## RPS10 (Ribosomal protein S10), Felis catus

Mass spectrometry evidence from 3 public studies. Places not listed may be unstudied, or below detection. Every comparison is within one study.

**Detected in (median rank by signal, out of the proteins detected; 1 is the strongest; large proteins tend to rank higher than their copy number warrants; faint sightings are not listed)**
oocytes	no. 660 of 3200 (1 study)
connective tissue	no. 540 of 1800 (1 study)
blood serum	no. 690 of 1600 (1 study)
skeletal muscle	no. 1000 of 2100 (1 study)